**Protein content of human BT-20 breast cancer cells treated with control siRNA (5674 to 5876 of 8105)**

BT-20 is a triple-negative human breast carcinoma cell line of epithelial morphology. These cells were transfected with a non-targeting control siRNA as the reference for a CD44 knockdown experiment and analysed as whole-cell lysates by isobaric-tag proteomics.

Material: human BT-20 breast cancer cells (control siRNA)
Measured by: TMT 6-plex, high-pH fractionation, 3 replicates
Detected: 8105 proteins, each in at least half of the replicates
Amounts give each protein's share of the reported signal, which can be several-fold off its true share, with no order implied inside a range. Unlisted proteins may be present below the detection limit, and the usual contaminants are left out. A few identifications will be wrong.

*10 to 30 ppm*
Gene	Protein
AAR2	Protein AAR2 homolog
ACBD6	Acyl-CoA-binding domain-containing protein 6
ADCY3	Adenylate cyclase type 3
ADPRS	ADP-ribosylhydrolase ARH3
AGA	N(4)-(beta-N-acetylglucosaminyl)-L-asparaginase
AGTRAP	Type-1 angiotensin II receptor-associated protein
AIG1	Androgen-induced gene 1 protein
ALOX5	Polyunsaturated fatty acid 5-lipoxygenase
AMOTL2	Angiomotin-like protein 2
ANKRD54	Ankyrin repeat domain-containing protein 54
ARL14EP	ARL14 effector protein
ARL2	ADP-ribosylation factor-like protein 2
ASH1L	Histone-lysine N-methyltransferase ASH1L
ATF6B	Cyclic AMP-dependent transcription factor ATF-6 beta
ATG13	Autophagy-related protein 13
B3GAT3	Galactosylgalactosylxylosylprotein 3-beta-glucuronosyltransferase 3
BCL2L1	Bcl-2-like protein 1
BICD1	Protein bicaudal D homolog 1
BOLA3	BolA-like protein 3
BRMS1	Breast cancer metastasis suppressor 1, isoform CRA_c
C1orf174	UPF0688 protein C1orf174
C6orf47	Uncharacterized protein C6orf47
CASP2	Caspase-2
CBLC	E3 ubiquitin-protein ligase CBL-C
CCND3	G1/S-specific cyclin-D3
CCNDBP1	Cyclin-D1-binding protein 1
CDAN1	Codanin-1
CEBPA	CCAAT/enhancer-binding protein alpha
CEP57	Centrosomal protein of 57 kDa
CLDND1	Claudin domain-containing protein 1
CRAT	Carnitine O-acetyltransferase
CXADR	Coxsackievirus and adenovirus receptor
CYP4F12	Cytochrome P450 4F12
CYP4F3	Cytochrome P450 4F3
CYP51A1	Lanosterol 14-alpha demethylase
DCP2	m7GpppN-mRNA hydrolase
DCTD	Deoxycytidylate deaminase
DCTN5	Dynactin subunit 5
DENND10	DENN domain-containing protein 10
DHRSX	Polyprenol dehydrogenase
DIAPH2	Protein diaphanous homolog 2
DMBT1	Scavenger receptor cysteine-rich domain-containing protein DMBT1
DMXL2	DmX-like protein 2
DYNC2H1	Cytoplasmic dynein 2 heavy chain 1
ECHDC3	Enoyl-CoA hydratase domain-containing protein 3, mitochondrial
ELAPOR1	Endosome/lysosome-associated apoptosis and autophagy regulator 1
ELMO2	Engulfment and cell motility protein 2
ENOPH1	Enolase-phosphatase E1
EPHB2	Ephrin type-B receptor 2
EVI5L	EVI5-like protein
FASTKD3	FAST kinase domain-containing protein 3, mitochondrial
FBRS	Probable fibrosin-1
FBXL6	F-box/LRR-repeat protein 6
FCF1	rRNA-processing protein FCF1 homolog
FIRRM	FIGNL1-interacting regulator of recombination and mitosis
FMC1	Protein FMC1 homolog
FMNL1	Formin-like protein 1
GINM1	Glycoprotein integral membrane protein 1
GINS2	DNA replication complex GINS protein PSF2
GINS4	DNA replication complex GINS protein SLD5
GPCPD1	Glycerophosphocholine phosphodiesterase GPCPD1
GPN1	GPN-loop GTPase 1
GPN2	GPN-loop GTPase 2
GRAMD1B	Protein Aster-B
GRAMD4	GRAM domain-containing protein 4
HAUS1	HAUS augmin-like complex subunit 1
HAUS5	HAUS augmin-like complex subunit 5
HLA-B	HLA class I histocompatibility antigen, B alpha chain
HRAS	GTPase HRas
HSBP1	Heat shock factor-binding protein 1
HSCB	Iron-sulfur cluster co-chaperone protein HscB
HSD11B2	11-beta-hydroxysteroid dehydrogenase type 2
IFRD1	Interferon-related developmental regulator 1
ING5	Inhibitor of growth protein 5
INTS15	Integrator complex subunit 15
IRF9	Interferon regulatory factor 9
KBTBD2	Kelch repeat and BTB domain-containing protein 2
KCT2	Keratinocyte-associated transmembrane protein 2
KIF18A	Kinesin-like protein KIF18A
KIFAP3	Kinesin-associated protein 3
L7N2F9	V-SNARE coiled-coil homology domain-containing protein
LIN37	Protein lin-37 homolog
LMBR1	Limb region 1 protein homolog
LSM8	U6 snRNA-associated Sm-like protein LSm8
MAD2L2	Mitotic spindle assembly checkpoint protein MAD2B
MANEAL	Glycoprotein endo-alpha-1,2-mannosidase-like protein
MANSC1	MANSC domain-containing protein 1
MAP2K6	Dual specificity mitogen-activated protein kinase kinase 6
MAP2K7	Dual specificity mitogen-activated protein kinase kinase 7
MBOAT1	Membrane-bound glycerophospholipid O-acyltransferase 1
MEA1	Male-enhanced antigen 1
MED8	Mediator of RNA polymerase II transcription subunit 8
METTL17	Ribosome assembly protein METTL17, mitochondrial
MIS18A	Protein Mis18-alpha
MMS22L	Protein MMS22-like
MNT	Max-binding protein MNT
MOSPD1	Motile sperm domain-containing protein 1
MPI	Mannose-6-phosphate isomerase
MRPL27	Large ribosomal subunit protein bL27m
MSMO1	Methylsterol monooxygenase 1
MTFP1	Mitochondrial fission process protein 1
MTMR1	Myotubularin-related protein 1
NABP1	SOSS complex subunit B2
NADSYN1	Glutamine-dependent NAD(+) synthetase
NAT14	Probable N-acetyltransferase 14
NDUFA11	NADH dehydrogenase [ubiquinone] 1 alpha subcomplex subunit 11
NFX1	Transcriptional repressor NF-X1
NGRN	Neugrin
NOTCH3	Neurogenic locus notch homolog protein 3
NSMCE1	Non-structural maintenance of chromosomes element 1 homolog
NSUN6	tRNA (cytosine(72)-C(5))-methyltransferase NSUN6
NUDT4	Diphosphoinositol polyphosphate phosphohydrolase 2
OVCA2	Esterase OVCA2
PCBD2	Pterin-4-alpha-carbinolamine dehydratase 2
PDCD2	Programmed cell death protein 2
PHF12	PHD finger protein 12
PIGO	GPI ethanolamine phosphate transferase 3, catalytic subunit
PINX1	PIN2/TERF1-interacting telomerase inhibitor 1
PIP4K2B	Phosphatidylinositol 5-phosphate 4-kinase type-2 beta
PLP2	Proteolipid protein 2
PODXL	Podocalyxin
POLG2	DNA polymerase subunit gamma-2
POP4	Ribonuclease P protein subunit p29
PPARD	Peroxisome proliferator-activated receptor delta
PPIP5K1	Inositol hexakisphosphate and diphosphoinositol-pentakisphosphate kinase 1
PPM1L	Protein phosphatase 1L
PPP1R13B	Apoptosis-stimulating of p53 protein 1
PPP1R15B	Protein phosphatase 1 regulatory subunit 15B
PPP2R3A	Serine/threonine-protein phosphatase 2A regulatory subunit B'' subunit alpha
PRPF18	Pre-mRNA-splicing factor 18
PRUNE1	Exopolyphosphatase PRUNE1
PSEN1	Presenilin-1
PTP4A1	Protein tyrosine phosphatase type IVA 1
PTPN14	Tyrosine-protein phosphatase non-receptor type 14
QPCTL	Glutaminyl-peptide cyclotransferase-like protein
RAB6B	Ras-related protein Rab-6B
RANBP6	Ran-binding protein 6
RAPGEF1	Rap guanine nucleotide exchange factor 1
RBPMS	HCG2043421, isoform CRA_c
RC3H1	Roquin-1
RECQL4	ATP-dependent DNA helicase Q4
REXO1	RNA exonuclease 1 homolog
RFT1	Man(5)GlcNAc(2)-PP-dolichol translocation protein RFT1
RFWD3	E3 ubiquitin-protein ligase RFWD3
RHBDD2	Rhomboid domain-containing protein 2
RNF149	E3 ubiquitin-protein ligase RNF149
RPL26L1	Ribosomal protein uL24-like
RRM2B	Ribonucleoside-diphosphate reductase subunit M2 B
S100A12	Protein S100-A12
SCD	Stearoyl-CoA desaturase
SDHAF3	Succinate dehydrogenase assembly factor 3, mitochondrial
SDHD	Succinate dehydrogenase [ubiquinone] cytochrome b small subunit, mitochondrial
SELT	Selenoprotein T
SEPTIN3	Neuronal-specific septin-3
SH3BGRL	Adapter SH3BGRL
SH3BP5	SH3 domain-binding protein 5
SHKBP1	SH3KBP1-binding protein 1
SIRT5	NAD-dependent protein deacylase sirtuin-5, mitochondrial
SLC25A29	Mitochondrial basic amino acids transporter
SLC26A11	Sodium-independent sulfate anion transporter
SLC27A2	Long-chain fatty acid transport protein 2
SLC2A6	Solute carrier family 2, facilitated glucose transporter member 6
SLC37A4	Glucose-6-phosphate exchanger SLC37A4
SLC9A6	Sodium/hydrogen exchanger 6
SMCO4	Single-pass membrane and coiled-coil domain-containing protein 4
SMYD5	Protein-lysine N-trimethyltransferase SMYD5
SNUPN	Snurportin-1
SRD5A3	Polyprenal reductase
SYBU	Syntabulin
SZRD1	SUZ RNA-binding domain-containing
TAB2	TGF-beta-activated kinase 1 and MAP3K7-binding protein 2
TANK	TRAF family member-associated NF-kappa-B activator
TBCEL	Tubulin-specific chaperone cofactor E-like protein
TCEA2	Transcription elongation factor A protein 2
TCEAL1	Transcription elongation factor A protein-like 1
TCP11L1	T-complex protein 11-like protein 1
TIMM10B	Mitochondrial import inner membrane translocase subunit Tim10 B
TMEM259	Membralin
TMEM30B	Cell cycle control protein 50B
TMEM38B	Trimeric intracellular cation channel type B
TMEM9	Transmembrane protein 9
TMEM94	Transmembrane protein 94
TRIAP1	TP53-regulated inhibitor of apoptosis 1
TRIM11	E3 ubiquitin-protein ligase TRIM11
TRIM14	Tripartite motif-containing protein 14
TRIM68	E3 ubiquitin-protein ligase TRIM68
TTC39A	Tetratricopeptide repeat protein 39A
TUBGCP5	Gamma-tubulin complex component 5
UBAC1	Ubiquitin-associated domain-containing protein 1
UBL3	Ubiquitin-like protein 3
USP3	Ubiquitin carboxyl-terminal hydrolase 3
VAV3	Guanine nucleotide exchange factor VAV3
VSTM2L	V-set and transmembrane domain-containing protein 2-like protein
XPR1	Solute carrier family 53 member 1
XYLT2	Xylosyltransferase 2
ZFAND3	AN1-type zinc finger protein 3
ZFP62	Zinc finger protein 62 homolog
ZFTRAF1	Zinc finger TRAF-type-containing protein 1
ZNF143	Zinc finger protein 143
ZNF579	Zinc finger protein 579
ZNRD2	Protein ZNRD2
ZUP1	Zinc finger-containing ubiquitin peptidase 1
ZZZ3	ZZ-type zinc finger-containing protein 3